**SCARF2 Scavenger receptor class F member 2, Homo sapiens**

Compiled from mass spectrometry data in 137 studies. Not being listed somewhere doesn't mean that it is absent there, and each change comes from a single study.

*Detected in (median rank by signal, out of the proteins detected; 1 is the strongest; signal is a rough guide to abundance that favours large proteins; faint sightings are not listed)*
• NBL-S cells | no. 280 of 3900 (1 study)
• NLF cells | no. 410 of 3600 (1 study)
• soleus muscle | no. 750 of 5800 (1 study)
• WM239A cells | no. 1000 of 7200 (1 study)
• metastatic pancreatic ductal adenocarcinoma tumor | no. 1800 of 7000 (1 study)
• DKFZ-BT40 cells | no. 1700 of 5600 (1 study)
• IMR-90 cells | no. 2000 of 7500 (1 study)
• MRC-5 cells (Homo sapiens with Simian adenovirus Y25 with Severe acute respiratory syndrome coronavirus 2) | no. 1900 of 5900 (1 study)
• MRC-5 cells | no. 1900 of 5900 (1 study)
• mesenchymal stem cells | no. 2400 of 6800 (1 study)
• valve interstitial cells | no. 2700 of 7600 (1 study)
• carotid atherosclerotic plaque | no. 2100 of 4400 (1 study)
• MD55A3 cells | no. 3000 of 7700 (1 study)
• iPSC-derived astrocytes | no. 2800 of 6900 (2 studies, 1300 to 4400)
• midbrain organoids | no. 2900 of 6300 (1 study)
• iPSC-derived retinal pigment epithelium | no. 3200 of 7600 (1 study)
• HAP1 cells | no. 3200 of 7100 (3 studies, 2300 to 5000)
• kidney tubular epithelial cells | no. 3800 of 9200 (1 study)
• choroid plexus organoids | no. 3200 of 6300 (1 study)
• aortic valve | no. 2500 of 3800 (1 study)
• skin fibroblasts | no. 3500 of 7300 (2 studies, 3000 to 4100)
• Hs 578T cells | no. 3300 of 5800 (1 study)
• HLE-B3 cells | no. 3000 of 4600 (1 study)
• esophagus | no. 3500 of 6000 (1 study)
• kidney tubules | no. 3200 of 5000 (1 study)
• GSC456 glioblastoma stem cells | no. 3800 of 7000 (1 study)
• fibroblasts | no. 3900 of 7300 (3 studies, 1700 to 5000)
• dermal fibroblasts | no. 3500 of 5900 (3 studies, 2100 to 4400)
• breast tumor | no. 3800 of 6700 (1 study)
• U2OS cells | no. 4100 of 7800 (6 studies, 3100 to 5200)
• ovarian tumor | no. 4200 of 8100 (2 studies)
• fibroblasts (Homo sapiens with Murine respirovirus) | no. 4000 of 7300 (1 study)
• bone marrow mesenchymal stromal cells | no. 3700 of 5800 (1 study)
• pancreatic tumor | no. 4400 of 8200 (2 studies, 3300 to 5500)
• synovial fibroblasts | no. 3800 of 6000 (1 study)
• MEL202 R625G-DEG cells | no. 4400 of 7900 (1 study)
• D283 Med cells | no. 4900 of 9600 (1 study)
• 1BR3-hTERT cells | no. 4300 of 7400 (1 study)
• HEK293 cells | no. 4600 of 8100 (9 studies, middle half 4300 to 5300)
• induced hepatocytes | no. 3900 of 5900 (1 study)
• induced pluripotent stem cells | no. 4100 of 6200 (1 study)
• DKFZ-BT66 cells | no. 3900 of 5700 (1 study)
• OVCAR-8 cells | no. 4200 of 6600 (1 study)
• HEK293T cells | no. 4600 of 7800 (9 studies, middle half 3100 to 5700)
• SH-SY5Y cells | no. 4800 of 8400 (7 studies, 230 to 6500)
• foreskin fibroblasts | no. 4500 of 7200 (1 study)
• BJ-5ta cells | no. 4300 of 6400 (1 study)
• HT-1080 cells | no. 5100 of 8500 (2 studies, 4800 to 5400)
• thoracic aorta | no. 4500 of 6800 (1 study)
• hepatic stellate cells | no. 4500 of 6400 (1 study)
• cholangiocytes | no. 4900 of 7500 (1 study)
• iPSC-derived cardiomyocytes | no. 5300 of 8800 (2 studies, 4100 to 6500)
• HepG2 cells | no. 5200 of 8200 (3 studies, 680 to 5200)
• lentoid bodies | no. 5400 of 8700 (1 study)
• HFFF-TERT fibroblasts (Homo sapiens with human cytomegalovirus) | no. 5000 of 7300 (1 study)
• retinal pigment epithelium | no. 4900 of 7100 (1 study)
• iPSC-derived neural cells | no. 5400 of 8300 (1 study)
• SK-N-BE(2) cells | no. 5300 of 7600 (1 study)
• iPSC-derived dopaminergic neurons | no. 5900 of 8800 (1 study)

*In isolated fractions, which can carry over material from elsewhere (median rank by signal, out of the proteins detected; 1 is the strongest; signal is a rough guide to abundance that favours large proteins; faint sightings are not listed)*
• cerebral cortex, microvessels | no. 470 of 6100 (1 study)
• HF-TERT fibroblasts, cell surface (Homo sapiens with human cytomegalovirus) | no. 290 of 1700 (1 study)
• SH-SY5Y cells, cell surface | no. 430 of 2300 (1 study)
• T128 cells, cell surface | no. 540 of 2800 (1 study)
• HEK293T cells, lysosomes | no. 610 of 2700 (1 study)
• HEK293T cells, REEP5-positive ER membrane vesicles | no. 900 of 3700 (1 study)
• foreskin fibroblasts, nucleus | no. 1000 of 4500 (1 study)
• fibroblasts, organelles | no. 2000 of 6700 (1 study)

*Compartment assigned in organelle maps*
• plasma membrane | U2OS cells, HEK293 cells, SGBS preadipocytes

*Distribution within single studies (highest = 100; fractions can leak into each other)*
• soft tissue cancer cell lines 100, thyroid cancer cells 83, central nervous system cancer cell lines 67, pleura cancer cell lines 52, down to esophagus cancer cell lines 9
• HCC1569 cells 100, BT-549 cells 40, HCC1937 cells 30, HCC1187 cells 28, down to SK-BR-3 cells 22
• CAL-51 cells 100, MDA-MB-157 cells 75, HCC1143 cells 58, HCC38 cells 53, down to MCF7 cells 34
• SNU-182 cells 100, SNU-387 cells 52, HLF cells 24, HuH-6 cells 19, down to Huh7 cells 10
• SNU-182 cells 100, SNU-387 cells 52, HLF cells 24, PH5CM-LTb1 cells 21, down to Huh7 cells 10
• fractions of HEK293T cells: REEP5-positive ER membrane vesicles 100, microsomes 40, whole 16
• fractions of HEK293T cells: SEC61b-positive ER membrane vesicles 100, microsomes 68, whole 40

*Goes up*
• osteogenic induction for 14 days vs growth medium (day 0), control shRNA cells [human ASC/TERT1 adipose-derived mesenchymal stem cells carrying a control shRNA vector]: 1.7x (n=3)
• development group (neonates and infants) vs children and adults [brain microvessels isolated from post-mortem human cortex]: 7.2x (n=10)
• KRAS G12D vs wild-type KRAS expression [human HEK293 Flp-In T-REx cells with tetracycline-induced KRAS-APEX2 fusion]: 2.1x (n=3)
• E326K GCase overexpression vs empty vector [human Flp-In T-REx HEK293 cells inducibly expressing V5-FLAG-tagged GCase or empty vector]: 1.3x (n=2)
• FOXRED1 knockout vs wild type [human HEK293T cells]: 1.7x (n=3)
• day 1 vs day 0 of neuronal differentiation [H9 human embryonic stem cells differentiating into induced neurons by NGN2 induction]: 2.1x (n=2)
• day 2 vs day 0 of neuronal differentiation [H9 human embryonic stem cells differentiating into induced neurons by NGN2 induction]: 2.3x (n=2)
• day 4 vs day 0 of neuronal differentiation [H9 human embryonic stem cells differentiating into induced neurons by NGN2 induction]: 2.3x (n=2)
• day 6 vs day 0 of neuronal differentiation [H9 human embryonic stem cells differentiating into induced neurons by NGN2 induction]: 2.4x (n=2); this study has 3 more such comparisons
• day 60 vs day 5 of maturation, wild type [human iPSC-derived cardiomyocytes]: quantified only in WT day 60 flat (n=3)
• day 3 of neuronal differentiation vs undifferentiated iPSCs [human KOLF2.1J iPSCs differentiated into neurons in culture]: 2.6x (n=5)
• day 28 of neuronal differentiation vs undifferentiated iPSCs [human KOLF2.1J iPSCs differentiated into neurons in culture]: 2.1x (n=5)
• day 7 of differentiation vs day 0 iPSCs [human Ff-I01 iPSCs differentiated into hepatocyte-like cells in 2D culture]: 3.9x (n=3)
• day 9 of differentiation vs day 0 iPSCs [human Ff-I01 iPSCs differentiated into hepatocyte-like cells in 2D culture]: 4.1x (n=3)
• day 11 of differentiation vs day 0 iPSCs [human Ff-I01 iPSCs differentiated into hepatocyte-like cells in 2D culture]: 4x (n=3)
• day 13 of differentiation vs day 0 iPSCs [human Ff-I01 iPSCs differentiated into hepatocyte-like cells in 2D culture]: 5.6x (n=3); this study has 2 more such comparisons
• formalin-fixed paraffin-embedded vs fresh frozen preservation [WHO grade I meningioma tumour tissue from patients]: 1.7x (n=8)
• FT671 vs DMSO, undifferentiated [human SH-SY5Y neuroblastoma cells]: 1.5x (n=3)
• retinoic acid in 10% FBS for 6 days vs undifferentiated [human SH-SY5Y neuroblastoma cells]: 3.4x (n=3)
• retinoic acid then retinoic acid plus TPA in 10% FBS for 6 days vs undifferentiated [human SH-SY5Y neuroblastoma cells]: 4.7x (n=3)
• retinoic acid then retinoic acid plus TPA in 3% FBS for 6 days vs undifferentiated [human SH-SY5Y neuroblastoma cells]: 2.8x (n=3)
• CKD stage 3 vs healthy controls [urine of adult people]: 3.7x (n=6)
• CKD stage 5 vs healthy controls [urine of adult people]: 4.7x (n=6)

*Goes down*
• adrenocortical tumour vs normal adrenal tissue [adrenal gland tissue from children]: 2.3x (n=32)
• chronic heat stress 39 °C for 1 day vs 37 °C, Hsp90α knockout [human HEK293T cells]: 1.6x (n=3)
• TIMMDC1 knockout vs wild type [human HEK293T cells]: 2x (n=3)
• LYSET knockout vs wild type [lysosomes purified from human HEK293T cells]: 7.2x (n=3)
• PNPLA3-I148M vs wild-type PNPLA3, both treated with oleic acid for 16 h [human Hep3B hepatoma cells with endogenous PNPLA3 (HiBiT-tagged)]: 1.5x (n=8)
• replicative senescent vs proliferative, both ATP-supplemented [NP-40-insoluble fraction of human IMR90 lung fibroblasts]: 1.6x (n=4)
• Inflachromene (5 days) vs untreated [proliferative early-passage human IMR90 lung fibroblasts]: 2.6x (n=3)
• DMAG-17 (3 days) vs untreated [proliferative early-passage human IMR90 lung fibroblasts]: 1.8x (n=3)
• serum starvation (0.01% FBS, 1 day) vs complete medium [proliferative early-passage human IMR90 lung fibroblasts]: 1.8x (n=3)
• day 7 of neuronal induction vs undifferentiated iPSCs [human iPSC-derived cells carrying doxycycline-inducible NGN2, cultured feeder-free]: quantified only in iPSC (n=3)
• day 14 of neuronal induction vs undifferentiated iPSCs [human iPSC-derived cells carrying doxycycline-inducible NGN2, cultured feeder-free]: quantified only in iPSC (n=3)
• iPSC 201B7 vs parental dermal fibroblasts [human induced pluripotent stem cells 201B7 vs human dermal fibroblasts HDF1388 in culture]: quantified only in Fibroblasts (n=3)
• day 7 of neuronal differentiation vs undifferentiated iPSCs [human KOLF2.1J iPSCs differentiated into neurons in culture]: 1.7x (n=5)
• palbociclib alone (enlarged) vs palbociclib plus Torin1 for 6 days [human RPE1 cells arrested in G1 with palbociclib]: 1.4x (n=3)
• 10 µM TCBPS vs DMSO (8 days) [in vitro differentiated human SGBS adipocytes]: 1.5x (n=4)
• differentiated vs undifferentiated, wild type [human SH-SY5Y neuroblastoma cells]: 1.6x (n=3)
• H2O2 (60 min) vs untreated [chromatin fraction of human U2OS cells]: 1.6x (n=4)
• TBXT-inhibiting DARPin D4 vs control DARPin E3_5, both with non-targeting sgRNA [human UM-Chor1 chordoma cells expressing Cas9]: 2x (n=3)
• TBXT-inhibiting DARPin D4 vs control DARPin E3_5, both with IGFBP3 knockout [human UM-Chor1 chordoma cells expressing Cas9]: 1.9x (n=3)

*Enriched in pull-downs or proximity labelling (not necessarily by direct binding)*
• GST-Spike tail (1237-1273) pull-down vs GST alone [glutathione-Sepharose pull-downs from human 293T cell lysate]: quantified only in Full tail (n=3)
• FLAG-ACAD11 pull-down vs empty vector control pull-down [anti-FLAG pull-downs from human HEK293 cells]: 4.5x (n=5)
• biotinylated glycoproteins vs non-biotinylated background, TECPR2 mutant cells [cell surface of human 293T cells]: 47x (n=4)
• lysosomal APEX2 (LAMP1) vs cytosolic APEX2 (NES) [streptavidin pull-downs of APEX2-biotinylated proteins from human HEK293T cells]: 2.8x (n=3)
• TurboID-TMEM120A vs TurboID-NES [streptavidin pull-downs from ER membrane fractions of human HEK293T cells treated with oleic acid]: 8.9x (n=3)
• EPHA2-BirA*-FLAG BioID vs YFP-BirA*-FLAG control [streptavidin pull-downs from human HEK293 T-REx cells expressing BirA*-FLAG fusions, induced with tetracycline and treated with biotin]: quantified only in EPHA2 BioID (n=3)
• TLR7 probe vs IgG control [streptavidin pull-downs of cell-surface proximity-labelled human MEL562 melanoma cells]: quantified only in TLR7 probe (n=3)
• endocytosed biotinylated capture vs control capture, hypoxia [streptavidin pull-downs from patient-derived glioblastoma culture U3017MG]: 5.6x (n=3)

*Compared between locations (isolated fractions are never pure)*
• nuclear vs cytoplasmic fraction, mock-infected [Homo sapiens foreskin fibroblasts]: 7.2x higher (n=3)
• microsomes vs cell lysate [human HEK293T cells expressing cleavable epitope-tagged REEP5]: 2.4x higher (n=3)

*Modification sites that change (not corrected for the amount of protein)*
• S543 phosphorylation (Q96GP6): 10% serum (10 min) vs untreated [human cardiac myocytes (HCM) in culture]: 5.1x higher (n=4)
• S543 phosphorylation (Q96GP6): 10% serum (10 min) vs untreated [human ML-1 cells]: 58x higher (n=4)
• S651 phosphorylation (A0A096LNX8): DYRK1A(WT)-SFB overexpression vs parental [human RPE-1 retinal pigment epithelial cells]: 1.6x higher (n=4)
• S651 phosphorylation (Q96GP6): 2 µM rosiglitazone vs solvent control [differentiated human SGBS adipocytes at day 12]: 4x lower (n=4)
• S651 phosphorylation (Q96GP6): differentiated adipocytes (solvent) vs preadipocytes [differentiated human SGBS adipocytes at day 12 vs human SGBS preadipocytes]: 3.5x higher (n=4)
• S651 phosphorylation (Q96GP6): 8 days vs 0 min of differentiation [human pluripotent stem cells differentiating into cerebral organoids]: 1.6x higher (n=4)
• S651 and/or S653 phosphorylation (Q96GP6): CT45 siRNA vs control siRNA, untreated [human 59M ovarian cancer cells]: 1.7x higher (n=4)
• S651 and/or S653 phosphorylation (Q96GP6): CT45 siRNA vs control siRNA, carboplatin [human 59M ovarian cancer cells]: 2.1x higher (n=4)
• S651 and/or S653 phosphorylation (Q96GP6): okadaic acid vs untreated [human retinal pigment epithelial cells]: 1.5x lower (n=3)
• S653 phosphorylation (Q96GP6): 10% serum (10 min) vs untreated [human MIA PaCa-2 cells]: 9.5x higher (n=4)
• S653 phosphorylation (A0A096LNX8): DYRK1A(WT)-SFB overexpression vs parental [human RPE-1 retinal pigment epithelial cells]: 1.8x higher (n=4)
• S653 phosphorylation (A0A096LNX8): kinase-dead DYRK1A(K188R)-SFB vs wild-type DYRK1A-SFB overexpression [human RPE-1 retinal pigment epithelial cells]: 1.6x lower (n=4)
• S653 phosphorylation (Q96GP6): 2 µM rosiglitazone vs solvent control [differentiated human SGBS adipocytes at day 12]: 4.8x lower (n=4)
• S653 phosphorylation (Q96GP6): differentiated adipocytes (solvent) vs preadipocytes [differentiated human SGBS adipocytes at day 12 vs human SGBS preadipocytes]: 3.1x higher (n=4)
• S687 phosphorylation (Q96GP6): CT45 siRNA vs control siRNA, untreated [human 59M ovarian cancer cells]: 1.7x higher (n=4)
• S687 phosphorylation (Q96GP6): CT45 siRNA vs control siRNA, carboplatin [human 59M ovarian cancer cells]: 2.1x higher (n=4)
• S687 phosphorylation (Q96GP6): RICTOR shRNA vs scrambled shRNA, both not irradiated [human ACHN kidney cancer cells with RICTOR shRNA vs human ACHN kidney cancer cells with scrambled shRNA]: 4.4x lower (n=4)
• S687 phosphorylation (Q96GP6): 10% serum (10 min) vs untreated [human cardiac myocytes (HCM) in culture]: 2.2x higher (n=4)
• S687 phosphorylation (A0A096LNX8): DYRK1A(WT)-SFB overexpression vs parental [human RPE-1 retinal pigment epithelial cells]: 1.5x higher (n=4)
• S687 phosphorylation (A0A096LNX8): kinase-dead DYRK1A(K188R)-SFB vs wild-type DYRK1A-SFB overexpression [human RPE-1 retinal pigment epithelial cells]: 1.4x lower (n=4)
• S687 phosphorylation (Q96GP6): 2 µM rosiglitazone vs solvent control [differentiated human SGBS adipocytes at day 12]: 6.9x lower (n=4)
• S687 phosphorylation (Q96GP6): differentiated adipocytes (solvent) vs preadipocytes [differentiated human SGBS adipocytes at day 12 vs human SGBS preadipocytes]: 2.7x higher (n=4)
• S687 phosphorylation (Q96GP6): 8 days vs 0 min of differentiation [human pluripotent stem cells differentiating into cerebral organoids]: 1.6x higher (n=4)
• S698 phosphorylation (Q96GP6): CT45 siRNA vs control siRNA, untreated [human 59M ovarian cancer cells]: 2x higher (n=4)
• S698 phosphorylation (Q96GP6): CT45 siRNA vs control siRNA, carboplatin [human 59M ovarian cancer cells]: 3.6x higher (n=4)
• S698 phosphorylation (Q96GP6): 10% serum (10 min) vs untreated [human cardiac myocytes (HCM) in culture]: 3.1x lower (n=4)
• S698 phosphorylation (Q96GP6): DYRK1B-SFB overexpression (doxycycline, 36 h) vs DYRK1B control line [human RPE1 epithelial cells]: 1.8x lower (n=2)
• S698 phosphorylation (A0A096LNX8): DYRK1A(WT)-SFB overexpression vs parental [human RPE-1 retinal pigment epithelial cells]: 1.5x higher (n=4)
• S698 phosphorylation (A0A096LNX8): kinase-dead DYRK1A(K188R)-SFB vs wild-type DYRK1A-SFB overexpression [human RPE-1 retinal pigment epithelial cells]: 1.4x lower (n=4)
• S698 phosphorylation (Q96GP6): 2 µM rosiglitazone vs solvent control [differentiated human SGBS adipocytes at day 12]: 6x lower (n=4)
• S698 phosphorylation (Q96GP6): differentiated adipocytes (solvent) vs preadipocytes [differentiated human SGBS adipocytes at day 12 vs human SGBS preadipocytes]: 5.3x higher (n=4)
• S710 phosphorylation (Q96GP6): RICTOR shRNA vs scrambled shRNA, both after ionizing irradiation [human ACHN kidney cancer cells with RICTOR shRNA vs human ACHN kidney cancer cells with scrambled shRNA]: 3.8x lower (n=4)
• S710 and/or S718 phosphorylation (A0A096LNX8): 10 µM L41 (72 h) vs untreated [human U251 glioblastoma cells]: 1.7x lower (n=4)
• S718 phosphorylation (Q96GP6): 8 days vs 0 min of differentiation [human pluripotent stem cells differentiating into cerebral organoids]: 2.6x higher (n=4)
• S742 phosphorylation (A0A096LNX8): DYRK1A(WT)-SFB overexpression vs parental [human RPE-1 retinal pigment epithelial cells]: 1.5x higher (n=4)
• S742 phosphorylation (A0A096LNX8): kinase-dead DYRK1A(K188R)-SFB vs wild-type DYRK1A-SFB overexpression [human RPE-1 retinal pigment epithelial cells]: 1.4x lower (n=4)
• S742 phosphorylation (Q96GP6): 2 µM rosiglitazone vs solvent control [differentiated human SGBS adipocytes at day 12]: 8.8x lower (n=4)
• S742 phosphorylation (Q96GP6): differentiated adipocytes (solvent) vs preadipocytes [differentiated human SGBS adipocytes at day 12 vs human SGBS preadipocytes]: 7.3x higher (n=4)
• S856 phosphorylation (Q96GP6): monkeypox virus infection (12 h) vs mock [human foreskin fibroblast HFF-1 cells]: 2.7x higher (n=5)
• T713 phosphorylation (Q96GP6): 8 days vs 0 min of differentiation [human pluripotent stem cells differentiating into cerebral organoids]: 2.3x higher (n=4)